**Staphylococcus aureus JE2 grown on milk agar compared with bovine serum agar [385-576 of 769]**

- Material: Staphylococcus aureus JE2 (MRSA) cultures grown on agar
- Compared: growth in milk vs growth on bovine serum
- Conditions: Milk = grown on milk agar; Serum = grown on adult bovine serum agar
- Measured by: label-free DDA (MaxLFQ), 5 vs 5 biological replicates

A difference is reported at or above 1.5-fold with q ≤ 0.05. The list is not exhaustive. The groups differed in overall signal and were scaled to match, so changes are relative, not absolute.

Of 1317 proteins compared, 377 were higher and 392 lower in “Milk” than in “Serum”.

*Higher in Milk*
Gene	Name	Fold	Consistent replicates	q
srrA	Transcriptional regulatory protein SrrA	2.7x	5/5	1e-06
SAUSA300_2522	DUF4176 domain-containing protein	2.7x	5/5	0.002
fruA	Fructose specific permease	2.7x	5/5	0.0002
SAUSA300_1058	Alpha-hemolysin	2.7x	5/5	6e-06
SAUSA300_2143	DUF2273 domain-containing protein	2.7x	5/5	0.0005
SAUSA300_0203	Putative lipoprotein	2.7x	5/5	0.0002
SAUSA300_2343	nitrate reductase (quinone)	2.7x	4/5	0.04
dnaG	DNA primase	2.7x	5/5	3e-05
phoP	Alkaline phosphatase synthesis transcriptional regulatory protein PhoP	2.6x	5/5	1e-06
prmA	Ribosomal protein L11 methyltransferase	2.6x	5/5	0.0002
SAUSA300_0980	Putative membrane protein	2.6x	5/5	0.002
rnhC	Ribonuclease HIII	2.6x	5/5	0.006
ybeY	Endoribonuclease YbeY	2.6x	5/5	6e-05
lytH	Probable cell wall amidase LytH	2.6x	5/5	0.0002
SAUSA300_1916	Aminotransferase	2.6x	5/5	1e-06
atl	Bifunctional autolysin	2.6x	5/5	2e-06
SAUSA300_1905	Peptidase C45 hydrolase domain-containing protein	2.6x	5/5	3e-05
topB	DNA topoisomerase 3	2.6x	5/5	0.006
SAUSA300_0716	Ribonucleoside-diphosphate reductase	2.6x	5/5	6e-07
rsmA	Ribosomal RNA small subunit methyltransferase A	2.5x	5/5	7e-06
nanE	Putative N-acetylmannosamine-6-phosphate 2-epimerase	2.5x	5/5	0.01
mecA	Penicillin-binding protein 2	2.5x	5/5	3e-07
infA	Translation initiation factor IF-1	2.5x	5/5	4e-05
SAUSA300_0841	Type II NADH:quinone oxidoreductase	2.5x	5/5	1e-06
uvrC	UvrABC system protein C	2.4x	5/5	0.04
SAUSA300_0534	Amidohydrolase	2.4x	5/5	4e-05
epiF	Lantibiotic epidermin immunity protein F	2.4x	5/5	3e-06
SAUSA300_0067	Universal stress protein family	2.4x	5/5	5e-07
SAUSA300_2070	Threonylcarbamoyl-AMP synthase	2.4x	5/5	0.001
arcC2	Carbamate kinase 2	2.4x	5/5	0.02
copB	Probable copper-transporting P-type ATPase B	2.4x	5/5	0.004
SAUSA300_0317	MurR/RpiR family transcriptional regulator	2.4x	5/5	0.0001
murI	Glutamate racemase	2.4x	5/5	1e-06
SAUSA300_2164	Uncharacterized protein	2.4x	5/5	0.0003
SAUSA300_0538	Uncharacterized epimerase/dehydratase SAUSA300_0538	2.4x	5/5	9e-06
SAUSA300_2144	Alkaline shock response membrane anchor protein AmaP	2.4x	5/5	2e-05
xpt	Xanthine phosphoribosyltransferase	2.4x	5/5	7e-06
apt	Adenine phosphoribosyltransferase	2.3x	5/5	0.001
SAUSA300_0437	Lipoprotein	2.3x	5/5	1e-06
SAUSA300_0982	DUF697 domain-containing protein	2.3x	5/5	8e-06
SAUSA300_0370	Putative staphylococcal enterotoxin	2.3x	5/5	0.02
SAUSA300_1716	FAD-dependent urate hydroxylase HpyO/Asp monooxygenase CreE-like FAD/NAD(P)-binding domain-containing protein	2.3x	5/5	0.0006
acnA	Aconitate hydratase	2.3x	5/5	3e-06
lyrA	Lysostaphin resistance protein A	2.3x	5/5	0.0007
ilvN	acetolactate synthase	2.3x	5/5	0.003
SAUSA300_0844	Type II NADH:quinone oxidoreductase	2.3x	5/5	4e-07
nanA	N-acetylneuraminate lyase	2.2x	5/5	0.003
SAUSA300_1978	Ferric hydroxamate receptor	2.2x	5/5	0.0001
gyrB	DNA gyrase subunit B	2.2x	5/5	1e-05
SAUSA300_1950	Conserved hypothetical phage protein	2.2x	5/5	0.003
SAUSA300_0683	Lactose phosphotransferase system repressor	2.2x	4/4	0.01
dltD	Protein DltD	2.2x	5/5	8e-06
mtlF	PTS system mannitol-specific EIICB component	2.2x	5/5	0.002
hsdR	Type I restriction enzyme endonuclease subunit	2.2x	5/5	8e-06
hutU	Urocanate hydratase	2.2x	5/5	2e-05
SAUSA300_1010	DUF2197 domain-containing protein	2.2x	5/5	0.002
murB	UDP-N-acetylenolpyruvoylglucosamine reductase	2.2x	5/5	2e-06
fdhD	Sulfur carrier protein FdhD	2.1x	5/5	0.004
mtlA	Mannitol-specific phosphotransferase enzyme IIA component	2.1x	5/5	0.0002
dnaE	DNA polymerase III subunit alpha	2.1x	5/5	0.007
hemD	Uroporphyrinogen-III synthase	2.1x	4/4	0.03
SAUSA300_2403	Putative lipoprotein	2.1x	5/5	0.001
gtfB	UDP-N-acetylglucosamine--peptide N-acetylglucosaminyltransferase stabilizing protein GtfB	2.1x	5/5	0.002
ldh2	L-lactate dehydrogenase 2	2.1x	5/5	6e-07
mscL	Large-conductance mechanosensitive channel	2.1x	5/5	0.005
SAUSA300_2431	Putative helicase	2.1x	5/5	0.0007
asnS	Asparagine--tRNA ligase	2.1x	5/5	1e-06
addA	ATP-dependent helicase/nuclease subunit A	2.1x	5/5	0.0002
arlR	Response regulator ArlR	2.1x	5/5	3e-05
hlgA	Gamma-hemolysin component A	2x	5/5	9e-06
SAUSA300_1449	MutT/nudix family protein	2x	5/5	0.0006
SAUSA300_1904	Phage protein	2x	5/5	0.0009
saeR	Response regulator SaeR	2x	5/5	4e-05
SAUSA300_1581	Uncharacterized protein	2x	5/5	0.0004
SAUSA300_0328	lipoate--protein ligase	2x	5/5	0.002
accD	Acetyl-coenzyme A carboxylase carboxyl transferase subunit beta	2x	5/5	0.002
SAUSA300_2215	Glyoxalase-like domain-containing protein	2x	5/5	0.001
rpsQ	Small ribosomal subunit protein uS17	2x	5/5	0.0004
SAUSA300_2030	Putative membrane protein	2x	5/5	0.04
ctpA	Probable CtpA-like serine protease	2x	5/5	0.0001
SAUSA300_0394	FAD/NAD(P)-binding Rossmann fold Superfamily	2x	5/5	0.005
SAUSA300_2525	Fructosamine kinase family protein	2x	5/5	0.001
SAUSA300_2538	Amino acid permease family protein	2x	5/5	0.04
panC	Pantothenate synthetase	2x	5/5	1e-05
cls	Cardiolipin synthase	1.9x	5/5	0.001
pyrH	Uridylate kinase	1.9x	5/5	1e-05
SAUSA300_2387	NAD dependent epimerase/dehydratase family protein	1.9x	5/5	0.0006
scn	Staphylococcal complement inhibitor	1.9x	5/5	0.002
SAUSA300_1155	Zinc metalloprotease	1.9x	4/5	0.03
SAUSA300_1585	THIF-type NAD/FAD binding fold domain-containing protein	1.9x	5/5	0.001
whiA	Probable cell division protein WhiA	1.9x	5/5	0.001
SAUSA300_0081	TIGR04141 family sporadically distributed protein	1.9x	5/5	0.002
ureG	Urease accessory protein UreG	1.9x	5/5	0.0005
prfC	Peptide chain release factor 3	1.9x	5/5	8e-05
SAUSA300_0649	DUF47 domain-containing protein	1.9x	5/5	1e-05
truB	tRNA pseudouridine synthase B	1.9x	5/5	1e-05

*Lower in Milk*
Symbol	Name	Fold	Consistent replicates	q
SAUSA300_2348	Uncharacterized protein	3.1x	5/5	0.0001
menC	o-succinylbenzoate synthase	3.1x	5/5	0.0007
SAUSA300_2631	Putative N-acetyltransferase	3x	5/5	0.005
dat	D-alanine aminotransferase	3x	5/5	1e-07
SAUSA300_2401	Putative mRNA interferase YoeB	2.9x	4/4	0.0006
metK	S-adenosylmethionine synthase	2.9x	5/5	2e-08
sbi	Immunoglobulin-binding protein Sbi	2.9x	5/5	2e-05
SAUSA300_0655	Probable transcriptional regulatory protein SAUSA300_0655	2.9x	5/5	5e-07
SAUSA300_0733	DegV family protein	2.9x	5/5	2e-05
SAUSA300_1653	UPF0173 metal-dependent hydrolase SAUSA300_1653	2.8x	5/5	4e-06
SAUSA300_0383	DNA-binding protein	2.8x	5/5	8e-06
SAUSA300_2422	Uncharacterized oxidoreductase SAUSA300_2422	2.8x	5/5	4e-07
pdxS	Pyridoxal 5'-phosphate synthase subunit PdxS	2.8x	5/5	8e-08
hisH	Imidazole glycerol phosphate synthase subunit HisH	2.8x	5/5	6e-06
greA	Transcription elongation factor GreA	2.8x	5/5	3e-07
ftsK	DNA translocase FtsK	2.8x	5/5	0.0009
pyc	Pyruvate carboxylase	2.8x	5/5	4e-08
trxB	Thioredoxin reductase	2.8x	5/5	4e-07
SAUSA300_2402	Antitoxin	2.8x	2/2	0.006
SAUSA300_1261	Putative glutamyl aminopeptidase	2.8x	5/5	2e-06
metS	Methionine--tRNA ligase	2.7x	5/5	3e-07
SAUSA300_1848	Nucleoside triphosphate/diphosphate phosphatase	2.7x	5/5	8e-05
SAUSA300_0857	Putative peptidyl-prolyl cis-trans isomerase	2.7x	5/5	1e-06
rsfS	Ribosomal silencing factor RsfS	2.7x	5/5	2e-05
potA	Spermidine/putrescine import ATP-binding protein PotA	2.7x	5/5	8e-06
tcaR	Transcriptional regulator TcaR	2.7x	2/2	0.007
atpH	ATP synthase subunit delta	2.7x	5/5	2e-05
rpmC	Large ribosomal subunit protein uL29	2.7x	5/5	1e-06
tig	Trigger factor	2.7x	5/5	2e-07
SAUSA300_2381	Peptidase C39-like domain-containing protein	2.7x	3/3	0.01
SAUSA300_1690	Putative thioredoxin	2.7x	5/5	2e-06
SAUSA300_0552	Bacillithiol biosynthesis deacetylase BshB2	2.6x	5/5	0.0005
fabD	Malonyl CoA-acyl carrier protein transacylase	2.6x	5/5	6e-06
fhs	Formate--tetrahydrofolate ligase	2.6x	5/5	4e-07
SAUSA300_2518	Uncharacterized hydrolase SAUSA300_2518	2.6x	5/5	9e-07
SAUSA300_0114	HTH-type transcriptional regulator SarS	2.6x	5/5	0.0004
proC	Pyrroline-5-carboxylate reductase	2.5x	5/5	1e-06
SAUSA300_2615	Uncharacterized protein	2.5x	4/4	0.003
leuA	2-isopropylmalate synthase	2.5x	5/5	0.0001
hslV	ATP-dependent protease subunit HslV	2.5x	5/5	1e-05
purB	Adenylosuccinate lyase	2.5x	5/5	5e-07
SAUSA300_0330	Ascorbate-specific PTS system EIIC component	2.5x	5/5	0.0001
nagA	N-acetylglucosamine-6-phosphate deacetylase	2.5x	5/5	0.001
guaC	GMP reductase	2.5x	5/5	0.002
SAUSA300_1466	2-oxoisovalerate dehydrogenase subunit alpha	2.4x	5/5	0.0004
SAUSA300_1725	Transaldolase	2.4x	5/5	2e-06
cidC	Pyruvate oxidase	2.4x	5/5	8e-08
SAUSA300_1787	HIT family protein	2.4x	5/5	1e-05
SAUSA300_0930	lipoate--protein ligase	2.4x	5/5	3e-06
alr2	Alanine racemase	2.4x	4/4	0.0003
SAUSA300_0483	Tetrapyrrole methylase family protein	2.3x	5/5	0.01
rpsG	Small ribosomal subunit protein uS7	2.3x	5/5	2e-05
mutL	DNA mismatch repair protein MutL	2.3x	5/5	0.0002
asp23	Alkaline shock protein 23	2.3x	5/5	2e-06
rplJ	Large ribosomal subunit protein uL10	2.3x	5/5	2e-07
SAUSA300_2040	Putative membrane protein	2.3x	5/5	0.02
hisC	Putative pyridoxal phosphate-dependent acyltransferase	2.3x	5/5	0.002
SAUSA300_0136	Cell wall surface anchor family protein	2.3x	4/5	0.04
mnmG	tRNA uridine 5-carboxymethylaminomethyl modification enzyme MnmG	2.2x	5/5	1e-05
cysE	Serine acetyltransferase	2.2x	5/5	0.0002
pgk	Phosphoglycerate kinase	2.2x	5/5	9e-07
SAUSA300_2068	UPF0340 protein SAUSA300_2068	2.2x	5/5	0.0007
SAUSA300_0340	FMN-dependent NADPH-azoreductase	2.2x	5/5	0.0001
ilvB	Acetolactate synthase	2.2x	5/5	0.002
ilvE	Branched-chain-amino-acid aminotransferase	2.2x	5/5	3e-07
SAUSA300_1864	Putative membrane protein	2.2x	5/5	0.0008
hisA	1-(5-phosphoribosyl)-5-[(5-phosphoribosylamino)methylideneamino] imidazole-4-carboxamide isomerase	2.2x	5/5	0.005
deoB	Phosphopentomutase	2.2x	5/5	1e-05
rplL	Large ribosomal subunit protein bL12	2.1x	5/5	1e-05
SAUSA300_1857	Cytosolic protein	2.1x	5/5	0.003
SAUSA300_0556	SIS domain protein	2.1x	5/5	0.0009
SAUSA300_1650	Uncharacterized protein	2.1x	5/5	0.002
hprK	HPr kinase/phosphorylase	2.1x	5/5	2e-05
SAUSA300_1583	Rrf2 family transcriptional regulator	2.1x	5/5	4e-05
fabH	Beta-ketoacyl-[acyl-carrier-protein] synthase III	2.1x	5/5	0.0002
rplO	Large ribosomal subunit protein uL15	2.1x	5/5	0.002
SAUSA300_2255	Monooxygenase family protein	2.1x	5/5	3e-05
pxpA	5-oxoprolinase subunit A	2.1x	5/5	0.009
rpsP	Small ribosomal subunit protein bS16	2.1x	4/5	0.004
gudB	Glutamate dehydrogenase	2.1x	5/5	1e-05
SAUSA300_0740	HD domain-containing protein	2.1x	5/5	0.007
SAUSA300_0726	Glycerate kinase family protein	2.1x	5/5	0.0003
SAUSA300_0617	Na+/H+ antiporter	2.1x	5/5	0.0005
cysS	Cysteine--tRNA ligase	2.1x	5/5	0.0001
rpsI	Small ribosomal subunit protein uS9	2.1x	5/5	0.0004
SAUSA300_0638	phosphoenolpyruvate--glycerone phosphotransferase	2x	5/5	0.0005
SAUSA300_1519	GTP cyclohydrolase 1 type 2 homolog	2x	5/5	0.0003
aroB	3-dehydroquinate synthase	2x	5/5	0.001
SAUSA300_0995	Dihydrolipoamide acetyltransferase component of pyruvate dehydrogenase complex	2x	5/5	2e-06
pyrB	Aspartate carbamoyltransferase catalytic subunit	2x	5/5	0.0001
SAUSA300_2553	precorrin-2 dehydrogenase	2x	5/5	0.005
nagB	Glucosamine-6-phosphate deaminase	2x	5/5	0.0002
SAUSA300_1088	Glyoxalase family protein	2x	5/5	0.005
SAUSA300_2496	D-lactate dehydrogenase	2x	5/5	0.0007
rplM	Large ribosomal subunit protein uL13	2x	5/5	4e-07
tpx	Thiol peroxidase	1.9x	5/5	3e-05